**Tab1 – TGF-beta-activated kinase 1 and MAP3K7-binding protein 1, Mus musculus**

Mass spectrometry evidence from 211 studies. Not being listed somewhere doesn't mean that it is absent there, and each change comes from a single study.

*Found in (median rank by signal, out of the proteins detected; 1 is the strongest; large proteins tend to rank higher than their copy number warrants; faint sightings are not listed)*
  primary myoblasts: #240 of 6000 (1 study)
  reticulocytes: #760 of 1900 (1 study)
  ovary: #1900 of 7900 (1 study)
  cortical neurons (Mus musculus with West Nile virus): #1800 of 4800 (1 study)
  bone marrow inflammatory monocytes: #2300 of 6700 (1 study)
  posterior presomitic mesoderm: #2400 of 7400 (1 study)
  anterior presomitic mesoderm: #2500 of 7500 (1 study)
  ML-1 cells: #2400 of 7000 (1 study)
  podocytes: #2500 of 7400 (1 study)
  somites: #2700 of 7500 (1 study)
  midbrain: #2300 of 5100 (1 study)
  primary neurons: #3100 of 9200 (1 study)
  neuroblastoma tumor: #3000 of 8200 (2 studies, 2200 to 3800)
  soleus muscle: #2400 of 5000 (2 studies, 1900 to 2900)
  C2C12 cells: #2600 of 6100 (2 studies, 2400 to 2900)
  neocortex: #2500 of 5100 (1 study)
  B16-F10 cells: #3000 of 7400 (1 study)
  pancreatic epithelial cells: #2600 of 5400 (1 study)
  blood progenitor cells: #3300 of 8300 (1 study)
  embryo head: #3100 of 7400 (1 study)
  Hepa 1-6 cells: #2900 of 6100 (2 studies, 2500 to 3300)
  activated CD4+ T cells: #2400 of 4400 (1 study)
  Ba/F3 cells: #2700 of 5300 (2 studies, 2400 to 3000)
  glomeruli: #3700 of 9700 (1 study)
  immortalized macrophages: #2600 of 4900 (1 study)
  lung adenocarcinoma cells: #2800 of 5500 (1 study)
  naive CD4+ T cells: #2600 of 4500 (1 study)
  astrocytes: #3200 of 6800 (2 studies, 2000 to 4300)
  pancreatic islets: #3500 of 8500 (2 studies, 3100 to 4000)
  sciatic nerve: #3200 of 7000 (3 studies, 2700 to 4500)
  MutuDC cells: #3100 of 6400 (1 study)
  heart left ventricle: #2800 of 5000 (1 study)
  natural killer cells: #2700 of 4600 (2 studies, 2200 to 3100)
  visceral adipose tissue: #3100 of 6300 (2 studies, 2200 to 4100)
  mIMCD3 cells: #2900 of 5400 (1 study)
  pancreatic cancer organoids: #2900 of 5100 (1 study)
  spinal cord: #3000 of 5400 (2 studies, 1500 to 4400)
  small intestine: #3400 of 6900 (1 study)
  Neuro-2a cells: #3500 of 7200 (2 studies, 3400 to 3500)
  iKras PDAC cells: #2900 of 5100 (1 study)
  dorsal root ganglion: #3900 of 8800 (2 studies, 3600 to 4200)
  NSC-34 cells: #3300 of 6300 (1 study)
  MH22a cells: #3300 of 6300 (1 study)
  lung neutrophils: #2700 of 4200 (1 study)
  corpus callosum: #3000 of 5100 (2 studies, 2800 to 3300)
  hippocampal neurons: #3600 of 7300 (2 studies, 3400 to 3800)
  AML cells: #3200 of 5600 (1 study)
  γδT17 cells: #3300 of 6100 (1 study)
  thoracic aorta: #3800 of 7900 (1 study)
  cortical neurons: #3400 of 6200 (4 studies, 2000 to 4000)
  NIH-3T3 cells: #3600 of 6800 (2 studies, 3300 to 3800)
  CLU177 cells: #2800 of 4100 (1 study)
  cortical cultures (Mus musculus with Human alphaherpesvirus 1): #2800 of 4100 (1 study)
  cortical cultures: #2800 of 4200 (1 study)
  nucleus pulposus: #2900 of 4300 (1 study)
  heart: #3400 of 5900 (3 studies, 2800 to 4000)
  spermatogonia: #3700 of 7300 (1 study)
  cardiac outflow tract: #3500 of 6200 (1 study)
  retinal progenitor cells: #3000 of 4700 (1 study)
  hepatoma cells: #4100 of 8600 (1 study)
  B cells: #3600 of 6800 (2 studies, 3500 to 3800)
  peritoneal macrophages: #3700 of 6800 (1 study)
  striatum: #3800 of 7200 (4 studies, 2400 to 4900)
  muscle stem cells: #3700 of 6900 (1 study)
  fibroblasts: #4000 of 7900 (1 study)
  IMG microglial cells: #4000 of 7700 (2 studies, 3700 to 4200)
  hypothalamus: #3600 of 6300 (3 studies, 3500 to 4500)
  embryonic fibroblasts: #3800 of 6900 (11 studies, middle half 3500 to 4400)
  hematopoietic progenitor cells: #3700 of 6600 (1 study)
  head: #3500 of 5800 (1 study)
  brown adipose tissue: #4100 of 7900 (1 study)
  spinal cord stem cell cultures: #3200 of 4900 (1 study)
  CD8+ T cells: #3900 of 7100 (7 studies, 3400 to 4400)
  subcutaneous adipose tissue: #4300 of 8700 (1 study)
  bone marrow-derived macrophages: #3900 of 7100 (4 studies, 3400 to 4600)
  RAW264.7 cells: #3300 of 5100 (2 studies, 3300 to 3400)
  splenic red pulp macrophages: #3700 of 6400 (1 study)
  cytotoxic T cells: #3800 of 6700 (4 studies, 3400 to 4200)
  thymus: #4200 of 8000 (1 study)
  B16 cells: #3500 of 5600 (1 study)
  stomach: #4200 of 7700 (3 studies, 3600 to 4600)
  brain: #3900 of 6700 (15 studies, middle half 3600 to 4500)
  cultured microglia: #4000 of 7000 (1 study)
  pelvis: #3800 of 6100 (1 study)
  colon epithelial cells: #3800 of 6200 (2 studies, 3000 to 4700)
  embryonic stem cells: #4100 of 7200 (1 study)
  hippocampus: #4000 of 6600 (9 studies, middle half 3400 to 4100)
  forearm bone: #3900 of 6400 (1 study)
  cortical astrocytes: #4000 of 6500 (1 study)
  cerebellum: #4100 of 6900 (3 studies, 4000 to 4100)
  spinal cord macrophages: #4500 of 8400 (1 study)
  kidney: #4400 of 7900 (5 studies, 3200 to 5100)
  BV-2 cells: #4500 of 8100 (1 study)
  prefrontal cortex: #4000 of 6300 (2 studies, 3900 to 4000)
  cerebral cortex: #4100 of 6900 (4 studies, 3600 to 4600)
  microglia: #4100 of 6700 (4 studies, 3100 to 4700)
  N9 microglia: #4000 of 6300 (1 study)
  mast cells: #4100 of 6600 (1 study)
  embryo: #3800 of 5700 (1 study)
  testis: #4800 of 8900 (2 studies, 4000 to 5600)
  cortex: #4100 of 6700 (1 study)
  femur: #4000 of 6200 (1 study)
  skin fibroblasts: #3700 of 5400 (1 study)
  intestine: #4500 of 7800 (2 studies, 4300 to 4700)
  proximal colon: #3900 of 5900 (1 study)
  distal colon: #4000 of 6000 (1 study)
  T cells: #4500 of 7400 (1 study)
  lung: #4600 of 7900 (7 studies, 2000 to 5900)
  LM3 cells: #4000 of 5800 (1 study)
  ileum: #4100 of 6100 (1 study)
  small cell lung cancer cells: #4000 of 5700 (1 study)
  mini-oocytes: #4100 of 6000 (1 study)
  spleen: #4700 of 7900 (6 studies, 3200 to 5800)
  Th2 cells: #4500 of 7200 (2 studies, 4300 to 4700)
  forebrain: #4700 of 7600 (1 study)
  spermatocytes: #4500 of 7000 (1 study)
  lung fibroblasts: #4500 of 7100 (1 study)
  large intestine: #4600 of 7300 (1 study)
  liver: #4800 of 7900 (7 studies, 4400 to 6000)
  CD4+ T cells: #4600 of 7200 (4 studies, 4200 to 5200)
  skeletal muscle: #4800 of 7500 (2 studies, 4500 to 5000)
  thalamus: #5200 of 8800 (1 study)
  bone marrow: #4900 of 7600 (2 studies, 3900 to 5800)
  pancreatic cancer cells: #4800 of 7100 (1 study)
  pancreas: #5300 of 7900 (1 study)
  colon: #5600 of 8800 (3 studies, 3100 to 5700)

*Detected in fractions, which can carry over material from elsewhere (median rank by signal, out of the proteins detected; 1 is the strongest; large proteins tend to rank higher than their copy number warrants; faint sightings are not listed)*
  brain endothelial cells, extracellular vesicles: #1300 of 4900 (1 study)

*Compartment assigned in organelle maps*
  cytoplasm: liver

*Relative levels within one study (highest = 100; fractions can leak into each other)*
  paw skin 100, sciatic nerve 11, dorsal spinal cord 9, dorsal root ganglion 7
  fractions of neural stem cells: cytosol 100, whole 90, nucleus 45

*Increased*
  brown adipose tissue of adult male C57BL/6J mice | diet-induced obesity (high-fat diet) vs normal chow control | 1.8-fold (n=6)
  mouse embryonic stem cell-derived gastruloids | 120 h vs 0 h | 2.2-fold (n=3)
  sorted blood reticulocytes of mice | Ube2h conditional knockout vs wild type | 1.3-fold (n=3)
  sorted blood reticulocytes of mice | Ube2h conditional knockout (Vav1-Cre) vs wild type | 1.4-fold (n=3)
  sorted male germ cells from mouse testis | round spermatids vs late diplotene spermatocytes | 2.4-fold (n=3)

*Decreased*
  secreted proteins in concentrated culture supernatant of mouse 9091 pancreatic cancer cells | trametinib plus nintedanib (7 days) vs untreated | 2.3-fold (n=3)
  brain of C57BL/6J mice | 4 weeks vs 1 week of age | 1.5-fold (n=9)
  decellularized extracellular matrix of colon from mice | DSS colitis day 80 vs healthy | 2.2-fold (n=5)
  EpCAM+ colonic epithelial cells sorted from distal colon of C57BL/6 mice | CRM12 C. rodentium-attached cells (6 dpi) vs uninfected | 1.5-fold (n=3)
  mouse embryonic fibroblasts and early iPSC colonies during reprogramming with Yamanaka factors | CYLD-deficient vs wild-type, day 3 of reprogramming | 1.7-fold (n=3)
  mouse embryonic fibroblasts and early iPSC colonies during reprogramming with Yamanaka factors | CYLD-deficient vs wild-type, day 4 of reprogramming | 2.1-fold (n=3)
  mouse embryonic fibroblast (MEF) cells | osmotic stress (sucrose 450 mosm/L, 24 h) vs control medium, both mock transfected | 2.4-fold (n=5)
  CD11b-positive microglia isolated from cerebrum of mice | APP NL-G-F knock-in vs wild type, 12 months old | 1.5-fold (n=3)
  right ventricle of mice | Pkp2 conditional knockout vs control | 1.4-fold (n=5)
  sorted male germ cells from mouse testis | early diplotene vs late pachytene spermatocytes | 1.6-fold (n=3)

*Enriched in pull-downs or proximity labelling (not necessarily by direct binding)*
  streptavidin pull-downs of biotinylated proteins from cultured mouse embryonic cortical neurons | Myc-BirA*-TRIM9 deltaRING pull-down vs Myc-BirA* alone | 5-fold (n=2)
  streptavidin pull-downs of biotinylated proteins from cultured mouse embryonic cortical neurons | Myc-BirA*-TRIM67 deltaRING pull-down vs Myc-BirA* alone | 4.6-fold (n=2)
  anti-mCherry immunoprecipitates from lentivirally transduced primary cortical neurons of mouse embryos cultured in vitro | β4-mCherry pull-down vs mCherry alone | quantified only in β4 bait (n=4)
  anti-mCherry immunoprecipitates from lentivirally transduced primary cortical neurons of mouse embryos cultured in vitro | β17-mCherry pull-down vs mCherry alone | quantified only in β17 bait (n=4)
  anti-mCherry immunoprecipitates from lentivirally transduced primary cortical neurons of mouse embryos cultured in vitro | β23-mCherry pull-down vs mCherry alone | quantified only in β23 bait (n=4)
  biotinylated proteins captured from hippocampal CA1 pyramidal neurons of mice | Homer1 intrabody-TurboID vs control TurboID | 3.8-fold (n=4)
  IL-17 receptor complex pull-downs from mouse ST2 cells | IL-17 stimulation (15 min) vs post-lysis control, TBK1/IKKε double knockout cells | quantified only in DKO stimulated (n=2)

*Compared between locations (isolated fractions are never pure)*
  Mus musculus | Lgr5-high cells vs Lgr5-low cells | 2.3-fold lower (n=12)
  mouse neural stem cells | nucleus vs whole cell input | 2-fold lower (n=4)
  mouse neural stem cells | nucleus vs cytosol | 2.2-fold lower (n=4)
  Mus musculus | pDC vs cDC2 | 1.8-fold lower (n=4)